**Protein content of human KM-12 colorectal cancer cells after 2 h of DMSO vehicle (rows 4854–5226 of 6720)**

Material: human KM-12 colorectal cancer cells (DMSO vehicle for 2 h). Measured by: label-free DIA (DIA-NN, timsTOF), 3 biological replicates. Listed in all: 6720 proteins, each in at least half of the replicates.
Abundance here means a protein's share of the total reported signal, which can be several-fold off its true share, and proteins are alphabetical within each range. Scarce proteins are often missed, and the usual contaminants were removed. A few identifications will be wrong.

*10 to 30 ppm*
- ABHD17B – Alpha/beta hydrolase domain-containing protein 17B [Q5VST6]
- ABHD17C – Alpha/beta hydrolase domain-containing protein 17C [Q6PCB6]
- ACAA2 – 3-ketoacyl-CoA thiolase, mitochondrial [P42765]
- ACAD10 – Acyl-CoA dehydrogenase family member 10 [Q6JQN1]
- ADA – Adenosine deaminase [P00813]
- ADAM15 – Disintegrin and metalloproteinase domain-containing protein 15 [Q13444]
- AFAP1L2 – Actin filament-associated protein 1-like 2 [Q8N4X5]
- AGAP1 – Arf-GAP with GTPase, ANK repeat and PH domain-containing protein 1 [Q9UPQ3]
- AGAP3 – Arf-GAP with GTPase, ANK repeat and PH domain-containing protein 3 [Q96P47]
- AGRN – Agrin [O00468]
- ALAD – Delta-aminolevulinic acid dehydratase [P13716]
- ALDH3B1 – Aldehyde dehydrogenase family 3 member B1 [P43353]
- ALG11 – GDP-Man:Man(3)GlcNAc(2)-PP-Dol alpha-1,2-mannosyltransferase [Q2TAA5]
- ALKBH2 – DNA oxidative demethylase ALKBH2 [Q6NS38]
- AMMECR1L – AMMECR1-like protein [Q6DCA0]
- ANXA10 – Annexin A10 [Q9UJ72]
- AP5M1 – AP-5 complex subunit mu-1 [Q9H0R1]
- APAF1 – Apoptotic protease-activating factor 1 [O14727]
- ARB2A – Cotranscriptional regulator ARB2A [Q8WUF8]
- ARHGAP8 – Rho GTPase-activating protein 8 [P85298]
- ARHGEF18 – Rho guanine nucleotide exchange factor 18 [Q6ZSZ5]
- ARHGEF5 – Rho guanine nucleotide exchange factor 5 [Q12774]
- ARIH2 – E3 ubiquitin-protein ligase ARIH2 [O95376]
- ASAP1 – Arf-GAP with SH3 domain, ANK repeat and PH domain-containing protein 1 [Q9ULH1]
- ASPM – Abnormal spindle-like microcephaly-associated protein [Q8IZT6]
- ATM – Serine-protein kinase ATM [Q13315]
- ATP7B – Copper-transporting ATPase 2 [P35670]
- B3GNT7 – UDP-GlcNAc:betaGal beta-1,3-N-acetylglucosaminyltransferase 7 [Q8NFL0]
- BACH1 – Transcription regulator protein BACH1 [O14867]
- BANP – Protein BANP [Q8N9N5]
- BARD1 – BRCA1-associated RING domain protein 1 [Q99728]
- BICRA – BRD4-interacting chromatin-remodeling complex-associated protein [Q9NZM4]
- BLOC1S4 – Biogenesis of lysosome-related organelles complex 1 subunit 4 [Q9NUP1]
- BLTP1 – Bridge-like lipid transfer protein family member 1 [Q2LD37]
- BNIP3L – BCL2/adenovirus E1B 19 kDa protein-interacting protein 3-like [O60238]
- BOD1L1 – Biorientation of chromosomes in cell division protein 1-like 1 [Q8NFC6]
- BRD7 – Bromodomain-containing protein 7 [Q9NPI1]
- BUB1 – Mitotic checkpoint serine/threonine-protein kinase BUB1 [O43683]
- C5orf22 – UPF0489 protein C5orf22 [Q49AR2]
- CABIN1 – Calcineurin-binding protein cabin-1 [Q9Y6J0]
- CARNMT1 – Carnosine N-methyltransferase [Q8N4J0]
- CASZ1 – Zinc finger protein castor homolog 1 [Q86V15]
- CBX1 – Chromobox protein homolog 1 [P83916]
- CBX4 – E3 SUMO-protein ligase CBX4 [O00257]
- CBX6 – Chromobox protein homolog 6 [O95503]
- CDC7 – Cell division cycle 7-related protein kinase [O00311]
- CDK5RAP2 – CDK5 regulatory subunit-associated protein 2 [Q96SN8]
- CDT1 – DNA replication factor Cdt1 [Q9H211]
- CDX2 – Homeobox protein CDX-2 [Q99626]
- CDYL2 – Chromodomain Y-like protein 2 [Q8N8U2]
- CENPB – Major centromere autoantigen B [P07199]
- CENPH – Centromere protein H [Q9H3R5]
- CENPK – Centromere protein K [Q9BS16]
- CENPQ – Centromere protein Q [Q7L2Z9]
- CFAP298 – Cilia- and flagella-associated protein 298 [P57076]
- CHDH – Choline dehydrogenase, mitochondrial [Q8NE62]
- CHMP4C – Charged multivesicular body protein 4c [Q96CF2]
- CHPT1 – Cholinephosphotransferase 1 [Q8WUD6]
- CIC – Protein capicua homolog [Q96RK0]
- CISD3 – CDGSH iron-sulfur domain-containing protein 3, mitochondrial [P0C7P0]
- CLASRP – CLK4-associating serine/arginine rich protein [Q8N2M8]
- CLDND1 – Claudin domain-containing protein 1 [Q9NY35]
- COQ7 – NADPH-dependent 3-demethoxyubiquinone 3-hydroxylase, mitochondrial [Q99807]
- CREB3L1 – Cyclic AMP-responsive element-binding protein 3-like protein 1 [Q96BA8]
- CRTAP – Cartilage-associated protein [O75718]
- CRYBG3 – Very large A-kinase anchor protein [Q68DQ2]
- CTSZ – Cathepsin Z [Q9UBR2]
- CWF19L2 – CWF19-like protein 2 [Q2TBE0]
- CYP1A1 – Cytochrome P450 1A1 [P04798]
- DAGLB – Diacylglycerol lipase-beta [Q8NCG7]
- DENND10P1/DENND10 – Putative DENN domain-containing protein 10 B [Q6NSW5]
- DGKZ – Diacylglycerol kinase zeta [Q13574]
- DHRS11 – Dehydrogenase/reductase SDR family member 11 [Q6UWP2]
- DIAPH2 – Protein diaphanous homolog 2 [O60879]
- DLGAP4 – Disks large-associated protein 4 [Q9Y2H0]
- DMAC2 – Distal membrane-arm assembly complex protein 2 [Q9NW81]
- DNA2 – DNA replication ATP-dependent helicase/nuclease DNA2 [P51530]
- DNAJB6 – DnaJ homolog subfamily B member 6 [O75190]
- DOP1B – Protein DOP1B [Q9Y3R5]
- DUS1L – tRNA-dihydrouridine(16/17) synthase [NAD(P)(+)]-like [Q6P1R4]
- DYNLT1 – Dynein light chain Tctex-type 1 [P63172]
- EARS2 – Nondiscriminating glutamyl-tRNA synthetase EARS2, mitochondrial [Q5JPH6]
- EDRF1 – Erythroid differentiation-related factor 1 [Q3B7T1]
- EEA1 – Early endosome antigen 1 [Q15075]
- EEF2K – Eukaryotic elongation factor 2 kinase [O00418]
- EHBP1 – EH domain-binding protein 1 [Q8NDI1]
- EHF – ETS homologous factor [Q9NZC4]
- EIF4ENIF1 – Eukaryotic translation initiation factor 4E transporter [Q9NRA8]
- ERAP2 – Endoplasmic reticulum aminopeptidase 2 [Q6P179]
- ERCC6 – DNA excision repair protein ERCC-6 [Q03468]
- ERGIC2 – Endoplasmic reticulum-Golgi intermediate compartment protein 2 [Q96RQ1]
- ERI3 – ERI1 exoribonuclease 3 [O43414]
- ETNK1 – Ethanolamine kinase 1 [Q9HBU6]
- FAT1 – Protocadherin Fat 1 [Q14517]
- FBH1 – F-box DNA helicase 1 [Q8NFZ0]
- FBP1 – Fructose-1,6-bisphosphatase 1 [P09467]
- FBXL12 – F-box/LRR-repeat protein 12 [Q9NXK8]
- FBXL19 – F-box/LRR-repeat protein 19 [Q6PCT2]
- FEZ2 – Fasciculation and elongation protein zeta-2 [Q9UHY8]
- FGF2 – Fibroblast growth factor 2 [P09038]
- FHIP1B – FHF complex subunit HOOK-interacting protein 1B [Q8N612]
- FRA10AC1 – Protein FRA10AC1 [Q70Z53]
- FTH1 – Ferritin heavy chain [P02794]
- FYCO1 – FYVE and coiled-coil domain-containing protein 1 [Q9BQS8]
- GCNT3 – Beta-1,3-galactosyl-O-glycosyl-glycoprotein beta-1,6-N-acetylglucosaminyltransferase 3 [O95395]
- GDA – Guanine deaminase [Q9Y2T3]
- GGCX – Vitamin K-dependent gamma-carboxylase [P38435]
- GGNBP2 – Gametogenetin-binding protein 2 [Q9H3C7]
- GIPC2 – PDZ domain-containing protein GIPC2 [Q8TF65]
- GJB2 – Gap junction beta-2 protein [P29033]
- GLRX5 – Glutaredoxin-related protein 5, mitochondrial [Q86SX6]
- GMEB2 – Glucocorticoid modulatory element-binding protein 2 [Q9UKD1]
- GNS – N-acetylglucosamine-6-sulfatase [P15586]
- GPAM – Glycerol-3-phosphate acyltransferase 1, mitochondrial [Q9HCL2]
- GPR180 – Integral membrane protein GPR180 [Q86V85]
- GPS2 – G protein pathway suppressor 2 [Q13227]
- GRAMD4 – GRAM domain-containing protein 4 [Q6IC98]
- HAGH – Hydroxyacylglutathione hydrolase, mitochondrial [Q16775]
- HASPIN – Serine/threonine-protein kinase haspin [Q8TF76]
- HECTD1 – E3 ubiquitin-protein ligase HECTD1 [Q9ULT8]
- HECTD4 – Probable E3 ubiquitin-protein ligase HECTD4 [Q9Y4D8]
- HELZ – Probable helicase with zinc finger domain [P42694]
- HINT2 – Adenosine 5'-monophosphoramidase HINT2 [Q9BX68]
- HJURP – Holliday junction recognition protein [Q8NCD3]
- HLCS – Biotin--protein ligase [P50747]
- HMG20B – SWI/SNF-related matrix-associated actin-dependent regulator of chromatin subfamily E member 1-related [Q9P0W2]
- HPS3 – BLOC-2 complex member HPS3 [Q969F9]
- HS1BP3 – HCLS1-binding protein 3 [Q53T59]
- HSPG2 – Basement membrane-specific heparan sulfate proteoglycan core protein [P98160]
- HUS1 – Checkpoint protein HUS1 [O60921]
- IFT172 – Intraflagellar transport protein 172 homolog [Q9UG01]
- IFT74 – Intraflagellar transport protein 74 homolog [Q96LB3]
- IMPA1 – Inositol monophosphatase 1 [P29218]
- INPPL1 – Phosphatidylinositol 3,4,5-trisphosphate 5-phosphatase 2 [O15357]
- INTS12 – Integrator complex subunit 12 [Q96CB8]
- JMJD1C – Probable JmjC domain-containing histone demethylation protein 2C [Q15652]
- KDM4B – Lysine-specific demethylase 4B [O94953]
- KDSR – 3-ketodihydrosphingosine reductase [Q06136]
- KLC2 – Kinesin light chain 2 [Q9H0B6]
- KRIT1 – Krev interaction trapped protein 1 [O00522]
- L3MBTL3 – Lethal(3)malignant brain tumor-like protein 3 [Q96JM7]
- LACTB2 – Endoribonuclease LACTB2 [Q53H82]
- LAMC1 – Laminin subunit gamma-1 [P11047]
- LANCL1 – Glutathione S-transferase LANCL1 [O43813]
- LENG1 – Leukocyte receptor cluster member 1 [Q96BZ8]
- LGR4 – Leucine-rich repeat-containing G-protein coupled receptor 4 [Q9BXB1]
- LIN37 – Protein lin-37 homolog [Q96GY3]
- LIPA – Lysosomal acid lipase/cholesteryl ester hydrolase [P38571]
- LMF2 – Lipase maturation factor 2 [Q9BU23]
- LPGAT1 – Acyl-CoA:lysophosphatidylglycerol acyltransferase 1 [Q92604]
- LRRC8E – Volume-regulated anion channel subunit LRRC8E [Q6NSJ5]
- LXN – Latexin [Q9BS40]
- LYPLAL1 – Lysophospholipase-like protein 1 [Q5VWZ2]
- MACC1 – Metastasis-associated in colon cancer protein 1 [Q6ZN28]
- MAD2L1BP – MAD2L1-binding protein [Q15013]
- MALSU1 – Mitochondrial assembly of ribosomal large subunit protein 1 [Q96EH3]
- MARF1 – Meiosis regulator and mRNA stability factor 1 [Q9Y4F3]
- MAZ – Myc-associated zinc finger protein [P56270]
- MB21D2 – Nucleotidyltransferase MB21D2 [Q8IYB1]
- MBOAT2 – Membrane-bound glycerophospholipid O-acyltransferase 2 [Q6ZWT7]
- MCEE – Methylmalonyl-CoA epimerase, mitochondrial [Q96PE7]
- MEAK7 – MTOR-associated protein MEAK7 [Q6P9B6]
- MED13 – Mediator of RNA polymerase II transcription subunit 13 [Q9UHV7]
- MED26 – Mediator of RNA polymerase II transcription subunit 26 [O95402]
- MEF2D – Myocyte-specific enhancer factor 2D [Q14814]
- METTL14 – N(6)-adenosine-methyltransferase non-catalytic subunit METTL14 [Q9HCE5]
- MFN2 – Mitofusin-2 [O95140]
- MIB1 – E3 ubiquitin-protein ligase MIB1 [Q86YT6]
- MICALL1 – MICAL-like protein 1 [Q8N3F8]
- MIGA1 – Mitoguardin 1 [Q8NAN2]
- MIGA2 – Mitoguardin 2 [Q7L4E1]
- MIS18BP1 – Mis18-binding protein 1 [Q6P0N0]
- MNX1 – Motor neuron and pancreas homeobox protein 1 [P50219]
- MON1B – Vacuolar fusion protein MON1 homolog B [Q7L1V2]
- MPV17L2 – Mpv17-like protein 2 [Q567V2]
- MRM2 – rRNA methyltransferase 2, mitochondrial [Q9UI43]
- MRTFB – Myocardin-related transcription factor B [Q9ULH7]
- MSL1 – Male-specific lethal 1 homolog [Q68DK7]
- MTERF3 – Transcription termination factor 3, mitochondrial [Q96E29]
- MTFR1 – Mitochondrial fission regulator 1 [Q15390]
- MTM1 – Myotubularin [Q13496]
- MTO1 – 5-taurinomethyluridine-[tRNA] synthase subunit MTO1, mitochondrial [Q9Y2Z2]
- MUC2 – Mucin-2 [Q02817]
- NAA16 – N-alpha-acetyltransferase 16, NatA auxiliary subunit [Q6N069]
- NADK2 – NAD kinase 2, mitochondrial [Q4G0N4]
- NAGA – Alpha-N-acetylgalactosaminidase [P17050]
- NAXD – ATP-dependent (S)-NAD(P)H-hydrate dehydratase [Q8IW45]
- NCAPH2 – Condensin-2 complex subunit H2 [Q6IBW4]
- NCK2 – Cytoplasmic protein NCK2 [O43639]
- NDC80 – Kinetochore protein NDC80 homolog [O14777]
- NDFIP1 – NEDD4 family-interacting protein 1 [Q9BT67]
- NDUFB11 – NADH dehydrogenase [ubiquinone] 1 beta subcomplex subunit 11, mitochondrial [Q9NX14]
- NECTIN2 – Nectin-2 [Q92692]
- NEDD4L – E3 ubiquitin-protein ligase NEDD4-like [Q96PU5]
- NFKB2 – Nuclear factor NF-kappa-B p100 subunit [Q00653]
- NGLY1 – Peptide-N(4)-(N-acetyl-beta-glucosaminyl)asparagine amidase [Q96IV0]
- NMT2 – Glycylpeptide N-tetradecanoyltransferase 2 [O60551]
- NOL4L – Nucleolar protein 4-like [Q96MY1]
- NOSTRIN – Nostrin [Q8IVI9]
- NPAT – Protein NPAT [Q14207]
- NR2C2AP – Nuclear receptor 2C2-associated protein [Q86WQ0]
- NSMCE2 – E3 SUMO-protein ligase NSE2 [Q96MF7]
- NSUN6 – tRNA (cytosine(72)-C(5))-methyltransferase NSUN6 [Q8TEA1]
- NUBP1 – Cytosolic Fe-S cluster assembly factor NUBP1 [P53384]
- NUDCD2 – NudC domain-containing protein 2 [Q8WVJ2]
- NUF2 – Kinetochore protein Nuf2 [Q9BZD4]
- ODF2 – Outer dense fiber protein 2 [Q5BJF6]
- ORC1 – Origin recognition complex subunit 1 [Q13415]
- OSGEP – tRNA N6-adenosine threonylcarbamoyltransferase [Q9NPF4]
- OTUD4 – OTU domain-containing protein 4 [Q01804]
- OTUD5 – OTU domain-containing protein 5 [Q96G74]
- OXSM – 3-oxoacyl-[acyl-carrier-protein] synthase, mitochondrial [Q9NWU1]
- P4HTM – Transmembrane prolyl 4-hydroxylase [Q9NXG6]
- PACC1 – Proton-activated chloride channel [Q9H813]
- PAN3 – PAN2-PAN3 deadenylation complex subunit PAN3 [Q58A45]
- PARD3 – Partitioning defective 3 homolog [Q8TEW0]
- PARP12 – Protein mono-ADP-ribosyltransferase PARP12 [Q9H0J9]
- PBX2 – Pre-B-cell leukemia transcription factor 2 [P40425]
- PCYOX1L – Prenylcysteine oxidase 1-like [Q8NBM8]
- PDCD2L – Programmed cell death protein 2-like [Q9BRP1]
- PDCL3 – Phosducin-like protein 3 [Q9H2J4]
- PDF – Peptide deformylase, mitochondrial [Q9HBH1]
- PGP – Glycerol-3-phosphate phosphatase [A6NDG6]
- PHF12 – PHD finger protein 12 [Q96QT6]
- PHKG2 – Phosphorylase b kinase gamma catalytic chain, liver/testis isoform [P15735]
- PI4K2A – Phosphatidylinositol 4-kinase type 2-alpha [Q9BTU6]
- PIAS2 – E3 SUMO-protein ligase PIAS2 [O75928]
- PIK3C2B – Phosphatidylinositol 4-phosphate 3-kinase C2 domain-containing subunit beta [O00750]
- PITHD1 – PITH domain-containing protein 1 [Q9GZP4]
- PKLR – Pyruvate kinase PKLR [P30613]
- POGK – Pogo transposable element with KRAB domain [Q9P215]
- POM121C – Nuclear envelope pore membrane protein POM 121C [A8CG34]
- PPM1L – Protein phosphatase 1L [Q5SGD2]
- PPP3R1 – Calcineurin subunit B type 1 [P63098]
- PRAF2 – PRA1 family protein 2 [O60831]
- PRAG1 – Inactive tyrosine-protein kinase PRAG1 [Q86YV5]
- PRKAR2B – cAMP-dependent protein kinase type II-beta regulatory subunit [P31323]
- PRKD2 – Serine/threonine-protein kinase D2 [Q9BZL6]
- PRPF39 – Pre-mRNA-processing factor 39 [Q86UA1]
- PSME4 – Proteasome activator complex subunit 4 [Q14997]
- PTGR1 – Prostaglandin reductase 1 [Q14914]
- PTPRJ – Receptor-type tyrosine-protein phosphatase eta [Q12913]
- QKI – KH domain-containing RNA-binding protein QKI [Q96PU8]
- QRSL1 – Glutamyl-tRNA(Gln) amidotransferase subunit A, mitochondrial [Q9H0R6]
- QTRT2 – Queuine tRNA-ribosyltransferase accessory subunit 2 [Q9H974]
- RAB19 – Ras-related protein Rab-19 [A4D1S5]
- RAB27A – Ras-related protein Rab-27A [P51159]
- RAB29 – Ras-related protein Rab-7L1 [O14966]
- RAB3A – Ras-related protein Rab-3A [P20336]
- RAB4A – Ras-related protein Rab-4A [P20338]
- RAB9A – Ras-related protein Rab-9A [P51151]
- RABEP2 – Rab GTPase-binding effector protein 2 [Q9H5N1]
- RAD51 – DNA repair protein RAD51 homolog 1 [Q06609]
- RAD54B – DNA repair and recombination protein RAD54B [Q9Y620]
- RALBP1 – RalA-binding protein 1 [Q15311]
- RARRES1 – Retinoic acid receptor responder protein 1 [P49788]
- RASAL2 – Ras GTPase-activating protein nGAP [Q9UJF2]
- RBM45 – RNA-binding protein 45 [Q8IUH3]
- RBX1 – E3 ubiquitin-protein ligase RBX1 [P62877]
- RC3H1 – Roquin-1 [Q5TC82]
- REPIN1 – DNA-binding protein REPIN1 [Q9BWE0]
- RESF1 – Retroelement silencing factor 1 [Q9HCM1]
- RFK – Riboflavin kinase [Q969G6]
- RGS3 – Regulator of G-protein signaling 3 [P49796]
- RIN1 – Ras and Rab interactor 1 [Q13671]
- RNASET2 – Ribonuclease T2 [O00584]
- ROCK1 – Rho-associated protein kinase 1 [Q13464]
- RPAP1 – RNA polymerase II-associated protein 1 [Q9BWH6]
- RPS6KB1 – Ribosomal protein S6 kinase beta-1 [P23443]
- RPUSD2 – Pseudouridylate synthase RPUSD2 [Q8IZ73]
- RPUSD3 – Mitochondrial mRNA pseudouridine synthase RPUSD3 [Q6P087]
- RSF1 – Remodeling and spacing factor 1 [Q96T23]
- RTCA – RNA 3'-terminal phosphate cyclase [O00442]
- RTN4IP1 – NAD(P)H oxidoreductase RTN4IP1, mitochondrial [Q8WWV3]
- RUNDC1 – RUN domain-containing protein 1 [Q96C34]
- RWDD1 – RWD domain-containing protein 1 [Q9H446]
- SAMD9 – Sterile alpha motif domain-containing protein 9 [Q5K651]
- SAP130 – Histone deacetylase complex subunit SAP130 [Q9H0E3]
- SARAF – Store-operated calcium entry-associated regulatory factor [Q96BY9]
- SCAI – Protein SCAI [Q8N9R8]
- SCAMP1 – Secretory carrier-associated membrane protein 1 [O15126]
- SCAMP2 – Secretory carrier-associated membrane protein 2 [O15127]
- SCIN – Scinderin [Q9Y6U3]
- SDE2 – Splicing regulator SDE2 [Q6IQ49]
- SEC11C – Signal peptidase complex catalytic subunit SEC11C [Q9BY50]
- SERINC3 – Serine incorporator 3 [Q13530]
- SETD7 – Histone-lysine N-methyltransferase SETD7 [Q8WTS6]
- SETDB1 – Histone-lysine N-methyltransferase SETDB1 [Q15047]
- SGO1 – Shugoshin 1 [Q5FBB7]
- SH3GLB2 – Endophilin-B2 [Q9NR46]
- SH3YL1 – SH3 domain-containing YSC84-like protein 1 [Q96HL8]
- SIRT1 – NAD-dependent protein deacetylase sirtuin-1 [Q96EB6]
- SLC1A4 – Neutral amino acid transporter A [P43007]
- SLC33A1 – Acetyl-coenzyme A transporter 1 [O00400]
- SLC35C1 – GDP-fucose transporter 1 [Q96A29]
- SLC5A3 – Sodium/myo-inositol cotransporter [P53794]
- SLU7 – Pre-mRNA-splicing factor SLU7 [O95391]
- SMG5 – Nonsense-mediated mRNA decay factor SMG5 [Q9UPR3]
- SNF8 – Vacuolar-sorting protein SNF8 [Q96H20]
- SNX11 – Sorting nexin-11 [Q9Y5W9]
- SORT1 – Sortilin [Q99523]
- SOX13 – Transcription factor SOX-13 [Q9UN79]
- SP1 – Transcription factor Sp1 [P08047]
- SPAG1 – Sperm-associated antigen 1 [Q07617]
- SPAG7 – Sperm-associated antigen 7 [O75391]
- SPDL1 – Protein Spindly [Q96EA4]
- SPG11 – Spatacsin [Q96JI7]
- SPON1 – Spondin-1 [Q9HCB6]
- SPRYD4 – SPRY domain-containing protein 4 [Q8WW59]
- SSX2IP – Afadin- and alpha-actinin-binding protein [Q9Y2D8]
- STK38L – Serine/threonine-protein kinase 38-like [Q9Y2H1]
- STRIP2 – Striatin-interacting protein 2 [Q9ULQ0]
- STX6 – Syntaxin-6 [O43752]
- STXBP5 – Syntaxin-binding protein 5 [Q5T5C0]
- SYNE2 – Nesprin-2 [Q8WXH0]
- SYNE3 – Nesprin-3 [Q6ZMZ3]
- SYTL2 – Synaptotagmin-like protein 2 [Q9HCH5]
- SZRD1 – SUZ RNA-binding domain-containing [Q7Z422]
- TBC1D1 – TBC1 domain family member 1 [Q86TI0]
- TBC1D22A – TBC1 domain family member 22A [Q8WUA7]
- TESC – Calcineurin B homologous protein 3 [Q96BS2]
- TIMM21 – Mitochondrial import inner membrane translocase subunit Tim21 [Q9BVV7]
- TLCD4 – TLC domain-containing protein 4 [Q96MV1]
- TMBIM6 – Bax inhibitor 1 [P55061]
- TMEM101 – Transmembrane protein 101 [Q96IK0]
- TMEM102 – Transmembrane protein 102 [Q8N9M5]
- TMEM106B – Transmembrane protein 106B [Q9NUM4]
- TMEM62 – Transmembrane protein 62 [Q0P6H9]
- TMF1 – TATA element modulatory factor [P82094]
- TNC – Tenascin [P24821]
- TNFRSF10A – Tumor necrosis factor receptor superfamily member 10A [O00220]
- TNFRSF1B – Tumor necrosis factor receptor superfamily member 1B [P20333]
- TOR2A – Torsin-2A [Q5JU69]
- TPCN1 – Two pore channel protein 1 [Q9ULQ1]
- TPST2 – Protein-tyrosine sulfotransferase 2 [O60704]
- TRABD – TraB domain-containing protein [Q9H4I3]
- TRIM15 – E3 ubiquitin-protein ligase TRIM15 [Q9C019]
- TRIM3 – Tripartite motif-containing protein 3 [O75382]
- TSPAN6 – Tetraspanin-6 [O43657]
- TUBB3 – Tubulin beta-3 chain [Q13509]
- TXN2 – Thioredoxin, mitochondrial [Q99757]
- TXNL4B – Thioredoxin-like protein 4B [Q9NX01]
- TYW1 – S-adenosyl-L-methionine-dependent tRNA 4-demethylwyosine synthase TYW1 [Q9NV66]
- UBE2R2 – Ubiquitin-conjugating enzyme E2 R2 [Q712K3]
- UBE4B – Ubiquitin conjugation factor E4 B [O95155]
- UBN2 – Ubinuclein-2 [Q6ZU65]
- UBQLN4 – Ubiquilin-4 [Q9NRR5]
- UGGT2 – UDP-glucose:glycoprotein glucosyltransferase 2 [Q9NYU1]
- URGCP – Up-regulator of cell proliferation [Q8TCY9]
- USE1 – Vesicle transport protein USE1 [Q9NZ43]
- USP43 – Ubiquitin carboxyl-terminal hydrolase 43 [Q70EL4]
- VEZF1 – Vascular endothelial zinc finger 1 [Q14119]
- VPS28 – Vacuolar protein sorting-associated protein 28 homolog [Q9UK41]
- VPS54 – Vacuolar protein sorting-associated protein 54 [Q9P1Q0]
- WDFY1 – WD repeat and FYVE domain-containing protein 1 [Q8IWB7]
- WDR13 – WD repeat-containing protein 13 [Q9H1Z4]
- WDR45B – WD repeat domain phosphoinositide-interacting protein 3 [Q5MNZ6]
- XYLT2 – Xylosyltransferase 2 [Q9H1B5]
- YIF1A – Protein YIF1A [O95070]
- YJU2B – Probable splicing factor YJU2B [P13994]
- YRDC – Threonylcarbamoyl-AMP synthase [Q86U90]
- ZBED4 – Zinc finger BED domain-containing protein 4 [O75132]
- ZBTB7B – Zinc finger and BTB domain-containing protein 7B [O15156]
- ZFP91 – E3 ubiquitin-protein ligase ZFP91 [Q96JP5]
- ZFYVE16 – Zinc finger FYVE domain-containing protein 16 [Q7Z3T8]
- ZMAT2 – Zinc finger matrin-type protein 2 [Q96NC0]
- ZNF121 – Zinc finger protein 121 [P58317]
- ZNF518A – Zinc finger protein 518A [Q6AHZ1]
- ZNF579 – Zinc finger protein 579 [Q8NAF0]
- ZNF644 – Zinc finger protein 644 [Q9H582]
- ZNF668 – Zinc finger protein 668 [Q96K58]
- ZNG1B/ZNG1A – Zinc-regulated GTPase metalloprotein activator 1B [Q8IUF1]
- ZNHIT3 – Zinc finger HIT domain-containing protein 3 [Q15649]